Title: Homo sapiens ATRIP (ATR-interacting protein)

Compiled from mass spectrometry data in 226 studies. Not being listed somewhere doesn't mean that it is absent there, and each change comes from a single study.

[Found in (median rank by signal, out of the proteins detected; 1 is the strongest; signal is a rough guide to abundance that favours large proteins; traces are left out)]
• PEO1 cells: no. 170 of 6300 (1 study)
• OV81.2 cells: no. 240 of 7200 (1 study)
• OV231 cells: no. 300 of 7200 (1 study)
• hematopoietic stem cells: no. 280 of 3500 (1 study)
• colon cancer cells: no. 400 of 6100 (1 study)
• imBMEP-A cells: no. 340 of 3500 (1 study)
• SaOS-2 cells: no. 570 of 5400 (2 studies, 370 to 770)
• LM3 cells: no. 790 of 5300 (1 study)
• dermal lymphatic endothelial cells: no. 790 of 4600 (1 study)
• low-density neutrophils: no. 760 of 3200 (1 study)
• TT cells: no. 1400 of 8100 (1 study)
• COR-L24 cells: no. 1400 of 8500 (1 study)
• WaGa cells (Homo sapiens with Merkel cell polyomavirus): no. 1000 of 4000 (1 study)
• amniotic fluid cells: no. 870 of 2700 (1 study)
• KGN cells: no. 1100 of 3500 (1 study)
• A375R cells: no. 1600 of 5600 (1 study)
• SK-MEL-28 cells: no. 2200 of 11000 (1 study)
• MDA-MB-468 cells: no. 2300 of 11000 (1 study)
• 1321N1 cells: no. 2400 of 11000 (1 study)
• LS180 cells: no. 2500 of 11000 (1 study)
• EOL-1 cells: no. 1900 of 5900 (1 study)
• SK-OV-3 cells: no. 1800 of 4800 (1 study)
• UT-7 cells: no. 2000 of 5900 (1 study)
• A549 cells (Homo sapiens with Influenza A virus): no. 2500 of 8600 (3 studies, 2000 to 4900)
• A1847 cells: no. 1800 of 4400 (1 study)
• SW620 cells: no. 2300 of 6500 (1 study)
• adipose tissue mast cells: no. 1500 of 3000 (1 study)
• A549 cells: no. 2400 of 7200 (9 studies, middle half 1900 to 4000)
• OVCAR-3 cells: no. 2700 of 8700 (2 studies, 71 to 5300)
• MOLT-4 cells: no. 2300 of 6100 (1 study)
• cultured breast cell line: no. 2500 of 6900 (1 study)
• RKO cells: no. 2500 of 6700 (2 studies, 590 to 4400)
• MOLM-13 cells: no. 2400 of 5800 (1 study)
• RS4;11 cells: no. 2400 of 5800 (1 study)
• HPAC cells: no. 2500 of 6100 (1 study)
• KYSE-270 cells: no. 2900 of 8300 (1 study)
• skin mast cells: no. 1700 of 2900 (1 study)
• RC-K8 cells: no. 2900 of 7800 (1 study)
• GAMG cells: no. 2800 of 7000 (2 studies, 1500 to 4000)
• colon organoids: no. 2900 of 7500 (1 study)
• fibroblasts: no. 3000 of 7600 (1 study)
• SW480 cells: no. 2800 of 6900 (5 studies, 1500 to 4700)
• H441 cells: no. 3000 of 7600 (1 study)
• 143B cells: no. 2300 of 4500 (1 study)
• ovarian tumor: no. 3300 of 8900 (1 study)
• OCI-Ly1 cells: no. 3100 of 7900 (1 study)
• T-REx-293 cells: no. 3000 of 7100 (2 studies, 2300 to 3600)
• EGI-1 cells: no. 2700 of 5800 (1 study)
• mesenchymal stem cells: no. 2600 of 5100 (2 studies, 1300 to 3800)
• BT-549 cells: no. 2800 of 5900 (2 studies)
• glioma stem cells: no. 3400 of 8500 (2 studies, 3200 to 3500)
• NCI-H929 cells: no. 3400 of 8500 (1 study)
• MCF-7 cells: no. 3200 of 7300 (10 studies, middle half 2500 to 4700)
• induced pluripotent stem cells: no. 3300 of 8000 (5 studies, 2800 to 4800)
• SIG-M5 cells: no. 2800 of 5800 (1 study)
• epithelial cells: no. 2000 of 2900 (1 study)
• T47D cells: no. 2900 of 5800 (2 studies, 2700 to 3100)
• LS1034 cells: no. 3400 of 7900 (1 study)
• JJN-3 cells: no. 3500 of 8400 (1 study)
• A549-ACE2 cells (Homo sapiens with Severe acute respiratory syndrome coronavirus 2): no. 2600 of 4800 (1 study)
• PLB-985 cells: no. 2900 of 5900 (1 study)
• liver: no. 2700 of 5000 (2 studies, 2100 to 3300)
• 22Rv1 cells: no. 3100 of 6600 (2 studies, 1200 to 5100)
• NB4 cells: no. 3000 of 6000 (1 study)
• SNU-C5 cells (Homo sapiens with Escherichia coli): no. 3700 of 9100 (1 study)
• SD-1 cells: no. 3000 of 5700 (1 study)
• skin fibroblasts: no. 2500 of 4100 (1 study)
• Jurkat cells: no. 3300 of 7200 (6 studies, 1100 to 4600)
• A375 cells: no. 3300 of 7000 (4 studies, 1800 to 4100)
• OCI-AML3 cells: no. 3100 of 6000 (1 study)
• SU.86.86 cells: no. 3500 of 7900 (1 study)
• cultured cancer cells: no. 3600 of 8300 (1 study)
• HL-60 cells: no. 3000 of 5700 (3 studies, 360 to 3500)
• OCI-AML2 cells: no. 3100 of 6100 (1 study)
• HEL92.1.7 cells: no. 3100 of 5800 (1 study)
• PL-21 cells: no. 3100 of 5700 (1 study)
• EBC-1 cells: no. 3500 of 7100 (1 study)
• OCI-AML5 cells: no. 3200 of 5900 (1 study)
• SNU-C5 cells: no. 3700 of 8000 (1 study)
• MM6 cells: no. 3200 of 5900 (1 study)
• SKM-1 cells: no. 3200 of 6000 (1 study)
• melanoma cells: no. 3600 of 7400 (1 study)
• Mono-Mac-6 cells: no. 3300 of 6000 (1 study)
• K029A cells: no. 3400 of 6600 (1 study)
• transplanted colon organoids: no. 3500 of 6700 (1 study)
• HAP1 cells: no. 3700 of 7600 (5 studies, 2600 to 5000)
• pancreatic cancer cells: no. 3400 of 6300 (1 study)
• Kasumi-1 cells: no. 3300 of 5900 (1 study)
• Flp-In 293 cells: no. 3800 of 7700 (1 study)
• HaCaT cells (Homo sapiens with Human alphaherpesvirus 1): no. 3500 of 6600 (1 study)
• ME-1 cells: no. 3300 of 5800 (1 study)
• SCC13 cells: no. 2900 of 4400 (1 study)
• MM.1S cells: no. 3600 of 6800 (2 studies, 3600 to 3700)
• HEK293T cells: no. 3900 of 7600 (13 studies, middle half 3500 to 5100)
• K562 cells: no. 3700 of 7000 (5 studies, 2900 to 4700)
• DAOY cells: no. 3700 of 7000 (1 study)
• tumor pericytes: no. 3300 of 5600 (1 study)
• MDA-MB-231 cells: no. 3700 of 6600 (9 studies, middle half 3100 to 4200)
• HCT116 cells: no. 3700 of 6700 (12 studies, middle half 2500 to 4400)
• Huh7 cells: no. 4200 of 8500 (4 studies, 2200 to 6200)
• SK-N-BE(2) cells: no. 3700 of 6600 (2 studies, 3500 to 4000)
• BT-474 cells: no. 3200 of 4800 (1 study)
• colon goblet cells: no. 3800 of 6800 (1 study)
• peripheral blood leukemia cells: no. 3500 of 5700 (2 studies, 3300 to 3700)
• HFF-1 cells: no. 3400 of 5400 (1 study)
• ML-2 cells: no. 3600 of 5800 (1 study)
• KG-1 cells: no. 3700 of 6000 (1 study)
• hESC-derived organoids: no. 4000 of 7200 (1 study)
• SW1990 cells: no. 4000 of 7000 (1 study)
• T-ALL cells: no. 4200 of 7500 (1 study)
• LM2 cells: no. 4100 of 7400 (1 study)
• HaCaT cells: no. 4200 of 7500 (2 studies, 3700 to 4700)
• HEK293 cells: no. 4300 of 7900 (12 studies, middle half 3000 to 5400)
• Ramos cells: no. 3700 of 5700 (2 studies, 2600 to 4700)
• HT-1080 cells: no. 4500 of 8500 (2 studies, 3900 to 5100)
• MEL202 R625G-DEG cells: no. 4400 of 7900 (1 study)
• valve interstitial cells: no. 4300 of 7600 (1 study)
• Flp-In T-REx 293 cells: no. 4500 of 8300 (1 study)
• HEK293 Flp-In cells: no. 4600 of 8400 (1 study)
• T24 cells: no. 3800 of 5700 (1 study)
• testis: no. 3800 of 5700 (1 study)
• Mast97 cells: no. 4700 of 8700 (1 study)
• HCCLM3 cells: no. 3800 of 5800 (1 study)
• CD34+ hematopoietic stem/progenitor cells: no. 4200 of 7000 (1 study)
• GP2d cells: no. 4200 of 6700 (1 study)
• SUM159PT cells: no. 4200 of 6400 (1 study)
• U2OS cells: no. 4500 of 7400 (7 studies, 1800 to 5900)
• germinal vesicle oocytes: no. 4100 of 6000 (1 study)
• BT-20 cells: no. 4700 of 8100 (1 study)
• MAST109 cells: no. 4900 of 8700 (1 study)
• lymphoma cell lines: no. 5100 of 9100 (1 study)
• GSC456 glioblastoma stem cells: no. 4500 of 7000 (1 study)
• iPSC-derived cardiac cells: no. 4400 of 6800 (1 study)
• PANC-1 cells: no. 4900 of 8400 (1 study)
• KCNR cells: no. 5100 of 8700 (1 study)
• THP-1 cells: no. 4300 of 6200 (3 studies, 3000 to 4800)
• MIA PaCa-2 cells: no. 4700 of 7300 (2 studies, 3700 to 5800)
• NB1 cells: no. 5100 of 8300 (2 studies, 3700 to 6400)
• iPSC-derived retinal pigment epithelium: no. 4800 of 7600 (1 study)
• trophectoderm-like cells: no. 5200 of 8600 (1 study)
• NALM-6 cells: no. 5000 of 8100 (1 study)
• AsPC-1 cells: no. 4600 of 6700 (1 study)
• HMy2.C1R cells: no. 5000 of 7700 (1 study)
• MV4-11 cells: no. 5300 of 8400 (2 studies, 4200 to 6400)
• SH-SY5Y cells: no. 5500 of 8700 (3 studies, 4100 to 6300)
• DLD-1 cells: no. 5600 of 8900 (3 studies, 2500 to 6000)
• MD55A3 cells: no. 5200 of 7700 (1 study)
• HT-29 cells: no. 5800 of 9400 (2 studies, 5000 to 6600)
• cholangiocytes: no. 5200 of 7500 (1 study)
• NCI-H1975 cells: no. 5400 of 7900 (1 study)
• PSN1 cells: no. 5900 of 8900 (1 study)
• iPSC-derived cardiomyocytes: no. 7100 of 11000 (1 study)
• D283 Med cells: no. 6600 of 9600 (1 study)

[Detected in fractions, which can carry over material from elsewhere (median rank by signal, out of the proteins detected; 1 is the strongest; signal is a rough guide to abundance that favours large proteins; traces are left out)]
• virions (Zaire ebolavirus with Homo sapiens): no. 880 of 3300 (1 study)
• H1299 cells, nuclear inclusions: no. 890 of 3300 (1 study)

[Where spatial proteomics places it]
• nucleus: U2OS cells, Flp-In 293 cells

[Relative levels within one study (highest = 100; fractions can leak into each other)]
• HCC1599 cells 100, BT-549 cells 69, MDA-MB-231 cells 69, MDA-MB-453 cells 68, down to SUM185PE cells 48
• RS4;11 cells 100, EOL-1 cells 67, UT-7 cells 66, U-937 cells 51, down to KG-1a cells 16
• COR-L24 cells 100, TT cells 89, KYSE-270 cells 31, SU.86.86 cells 22
• HEK293T cells 100, CAL-33 cells 78, Jurkat cells 55, SK-N-AS cells 42
• HEK293T cells 100, HCT116 cells 97, RPE1 cells 54, U2OS cells 44
• HPAC cells 100, SW1990 cells 37, AsPC-1 cells 26, MIA PaCa-2 cells 24, down to Panc 10.05 cells 11
• fractions of MDA-MB-231 cells: small extracellular vesicles 100, large extracellular vesicles 54, blebbisomes 25, motile vesicles 19

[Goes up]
• RTCB knockout vs non-targeting control, both pre-treated with interferon alpha, in human A549 lung adenocarcinoma cells pre-treated with interferon alpha: quantified only in RTCB KO (n=4)
• adrenocortical tumour vs normal adrenal tissue, in adrenal gland tissue from children: 1.6x (n=32)
• day 43 vs day 0 of differentiation, in human cerebral organoids derived from stem cells: 1.4x (n=4)
• day 70 vs day 0 of differentiation, in human cerebral organoids derived from stem cells: 2.4x (n=4)
• day 120 vs day 0 of differentiation, in human cerebral organoids derived from stem cells: 2.3x (n=4)
• BI03058451 (1 µM, 24 h) vs DMSO, in human HEK293 cells: 1.3x (n=3)
• iPSC 201B7 vs parental dermal fibroblasts, in human induced pluripotent stem cells 201B7 vs human dermal fibroblasts HDF1388 in culture: 4.5x (n=3)
• chronic BRAF-inhibitor resistant vs parental, both DMSO-treated, in human K029A melanoma cells: 1.8x (n=3)
• hydroxychloroquine vs water control, in human MIA PaCa-2 pancreatic cancer cells: quantified only in HCQ (n=3)
• 500 nM decitabine vs untreated, in human SKOV3-IP1 ovarian cancer cells: quantified only in decitabine (n=3)
• 2% DMSO vs N2B27 medium without DMSO, in human naive pluripotent stem cells differentiated in 2D culture toward trophectoderm: 1.8x

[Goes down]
• dBET6-resistant vs parental, in human A1847 ovarian cancer cells: 1.5x (n=4)
• covalent PIN1 inhibitor CL41 vs DMSO, in cultured human cells: 1.3x (n=2)
• 5 µM FRB44 vs untreated, in patient-derived GNS166 glioma stem cells cultured as adherent neural stem cell cultures: 1.7x (n=4)
• chronic heat stress 39 °C for 1 day vs 37 °C, wild type, in human HEK293T cells: 1.9x (n=3)
• chronic heat stress 39 °C for 4 days vs 37 °C, wild type, in human HEK293T cells: 5.5x (n=3)
• chronic heat stress 39 °C for 1 day vs 37 °C, Hsp90α knockout, in human HEK293T cells: 3.7x (n=3)
• chronic heat stress 39 °C for 4 days vs 37 °C, Hsp90α knockout, in human HEK293T cells: 3.5x (n=3); this study has 2 more such comparisons
• MG132 vs DMSO in cysteine-free medium, in human HEK293T cells: 1.9x (n=4)
• MLN4924 vs DMSO in cysteine-free medium, in human HEK293T cells: 2.3x (n=4)
• day 7 vs day 0 of differentiation, in human imBMEP-A immortalized bone marrow erythroid progenitor cells: 3x (n=8)
• DMAG-17 (3 days) vs untreated, in proliferative early-passage human IMR90 lung fibroblasts: quantified only in untreated (n=3)
• serum starvation (0.01% FBS, 1 day) vs complete medium, in proliferative early-passage human IMR90 lung fibroblasts: 2.6x (n=3)
• Ngn2-induced neurons (18 days) vs hiPSCs, in human hiPSC-derived Ngn2-induced neurons vs human hiPSCs: 8.6x (n=2)
• day 7 of neuronal induction vs undifferentiated iPSCs, in human iPSC-derived cells carrying doxycycline-inducible NGN2, cultured feeder-free: quantified only in iPSC (n=3)
• day 14 of neuronal induction vs undifferentiated iPSCs, in human iPSC-derived cells carrying doxycycline-inducible NGN2, cultured feeder-free: quantified only in iPSC (n=3)
• day 17 of differentiation vs day 0, in human induced pluripotent stem cells differentiated into keratinocytes in culture: 2x (n=5)
• day 21 of neuronal differentiation vs undifferentiated iPSCs, in human KOLF2.1J iPSCs differentiated into neurons in culture: 6.9x (n=5)
• day 4 of differentiation vs day 0 iPSCs, in human Ff-I01 iPSCs differentiated into hepatocyte-like cells in 2D culture: 2.1x (n=2)
• day 7 of differentiation vs day 0 iPSCs, in human Ff-I01 iPSCs differentiated into hepatocyte-like cells in 2D culture: 2x (n=3)
• day 9 of differentiation vs day 0 iPSCs, in human Ff-I01 iPSCs differentiated into hepatocyte-like cells in 2D culture: 1.9x (n=3)
• day 11 of differentiation vs day 0 iPSCs, in human Ff-I01 iPSCs differentiated into hepatocyte-like cells in 2D culture: 2.4x (n=3); this study has 3 more such comparisons
• apical-out suspension culture vs Matrigel culture, both in differentiation medium for 6 days, in human jejunal enteroids derived from adult stem cells: quantified only in Matrigel enteroids (n=4)
• pitavastatin (24 h) vs DMSO, in BRAF-inhibitor resistant cells, in human K029A melanoma cells: 1.3x (n=3)
• 10 nM R1881 vs ethanol vehicle, in human LNCaP cells grown in charcoal-stripped serum medium: quantified only in vehicle (n=3)
• compound T (48 h) vs DMSO, in human LNCaP cells: 1.8x (n=3)
• TGF-β1 (10 days) vs untreated, in human MCF10A cells: 1.6x (n=2)
• palbociclib (7 days) vs DMSO, in serum-containing medium, in human MDA-MB-231 breast cancer cells: 1.4x (n=2)
• palbociclib (7 days) vs DMSO, serum-free medium for the last 24 h, in human MDA-MB-231 breast cancer cells: 1.3x (n=3)
• RMC-7977 (168 h) vs DMSO, in human PANC-1 pancreatic cancer cells: 1.6x (n=3)
• compound T (48 h) vs DMSO, in human PC3 cells: 2.1x (n=3)
• day 3 vs day 0 of neuronal induction, 2D culture, in human ReNcell neural stem cells differentiated into neurons: 1.7x (n=2)
• day 8 vs day 0 of neuronal induction, 2D culture, in human ReNcell neural stem cells differentiated into neurons: 2.2x (n=2)
• day 18 vs day 0 of neuronal induction, 2D culture, in human ReNcell neural stem cells differentiated into neurons: 1.9x (n=2)
• day 3 vs day 0 of neuronal induction, 3D culture, in human ReNcell neural stem cells differentiated into neurons: 1.5x (n=2)
• day 18 vs day 0 of neuronal induction, 3D culture, in human ReNcell neural stem cells differentiated into neurons: 1.4x (n=2)
• differentiation for 10 days vs undifferentiated, wild type, in human SH-SY5Y neuroblastoma cells: 1.8x (n=3)

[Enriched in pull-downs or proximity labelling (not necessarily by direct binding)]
• TurboID-KCNK3 pull-down vs YFP or empty-vector control, in streptavidin pull-downs of biotinylated proteins from human cells expressing TurboID constructs: quantified only in TurboID-KCNK3 (n=4)
• APEX-KCNK3 pull-down vs YFP or empty-vector control, in streptavidin pull-downs of biotinylated proteins from human cells expressing APEX constructs: quantified only in APEX-KCNK3 (n=3)
• ubiquitin bait vs empty beads, in affinity enrichments from human HEK293 cell extracts: 9.9x (n=3)
• PSMA4-BirA* pull-down vs BirA* alone, in streptavidin pull-downs from human HEK293T (Flp-In T-REx 293) cells with tetracycline-induced expression of the biotin ligase BirA*, grown with biotin: 39x (n=4)
• PSMC2-BirA* pull-down vs BirA* alone, in streptavidin pull-downs from human HEK293T (Flp-In T-REx 293) cells with tetracycline-induced expression of the biotin ligase BirA*, grown with biotin: 190x (n=4)
• NUDT5-3xFlag pull-down vs untagged control pull-down, in anti-FLAG pull-downs from human HEK293T cells: 3.8x (n=3, technical repeats)
• mEGFP-SEC22B pull-down vs mEGFP alone pull-down, in GFP-Trap pull-downs from lentivirally transduced human HUVECs: quantified only in SEC22B-GFP (n=3)
• anti-KMT9α pull-down vs rabbit IgG, in anti-rabbit IgG and antibody pull-downs from human PC-3M prostate cancer cells: quantified only in KMT9α IP (n=3)

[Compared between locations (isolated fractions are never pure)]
• nuclear fraction vs cytoplasmic fraction, in Homo sapiens HEK293F cells: 6x higher (n=4)
• HepG2 cells vs PH5CH hepatocytes, in Homo sapiens: 10x higher (n=3)
• low-density vs normal-density neutrophils, both after surgery, in Homo sapiens: 3.4x higher (n=4)
• MoVes vs small EVs, in extracellular vesicles from human MDA-MB-231 breast cancer cells: 5.1x lower (n=3)

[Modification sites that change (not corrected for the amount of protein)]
• S224 phosphorylation (Q8WXE1): MRTX1257 (24 h) vs DMSO, in human NCI-H358 lung cancer cells: 2.1x lower (n=4)
• S224 phosphorylation (Q8WXE1): MRTX1257 (24 h) vs DMSO, in human MIA PaCa-2 pancreatic cancer cells: 1.5x lower (n=4)
• S224 phosphorylation (Q8WXE1): cisplatin for 24 h vs untreated, V5 control cells, in human OVCAR5 ovarian cancer cells: 1.7x lower (n=4)
• S224 phosphorylation (Q8WXE1): cisplatin for 24 h vs untreated, V5-CT45 cells, in human OVCAR5 ovarian cancer cells: 2.3x lower (n=4)
• S224 phosphorylation (Q8WXE1): vvDD-IL2 vaccinia virus infection vs mock, in human PANC-1 pancreatic carcinoma cells: 1.4x higher (n=4)
• S224 phosphorylation (Q8WXE1): kinase-dead DYRK1A(K188R)-SFB vs wild-type DYRK1A-SFB overexpression, in human RPE-1 retinal pigment epithelial cells: 2x higher (n=4)
• S224 phosphorylation (Q8WXE1): MRTX1257 (72 h) vs DMSO, in human SW837 colorectal cancer cells: 1.4x lower (n=4)
• S239 phosphorylation (Q8WXE1): 30 min anti-IgM stimulation vs unstimulated, both with DMSO solvent, in human BL-2 Burkitt lymphoma cells: 1.5x higher (n=2)
• S239 phosphorylation (Q8WXE1): 10% serum (10 min) vs untreated, in human cardiac myocytes (HCM) in culture: 1.9x higher (n=4)
• S239 phosphorylation (Q8WXE1): cisplatin for 24 h vs untreated, V5-CT45 cells, in human OVCAR5 ovarian cancer cells: 1.7x higher (n=4)
• S239 phosphorylation (Q8WXE1): 10 µM ALGERNON (72 h) vs untreated, in human U251 glioblastoma cells: 1.8x higher (n=4)
• S518 phosphorylation (Q8WXE1): 10% serum (10 min) vs untreated, in human cardiac myocytes (HCM) in culture: 2x higher (n=4)
• S518 phosphorylation (Q8WXE1): osimertinib-resistant AZR4 vs sensitive parental, both treated with 50 nM osimertinib for 1 h, in human H1975 lung adenocarcinoma cells: 2.4x higher (n=3)
• S518 phosphorylation (Q8WXE1): 10% serum (10 min) vs untreated, in human HaCaT cells: 5.3x higher (n=4)
• S518 phosphorylation (Q8WXE1): glucagon vs vehicle, in human hepatocellular carcinoma cells, phosphopeptide-enriched: 7.3x higher (n=4)
• S518 phosphorylation (Q8WXE1): 10% serum (10 min) vs untreated, in human MIA PaCa-2 cells: 2.8x higher (n=4)
• S518 phosphorylation (Q8WXE1): cisplatin for 24 h vs untreated, V5-CT45 cells, in human OVCAR5 ovarian cancer cells: quantified only in CT45 untreated (n=4)
• S518 phosphorylation (Q8WXE1): additional 10% serum (10 min) vs untreated, in human SU-DHL-4 cells: 1.9x higher (n=4)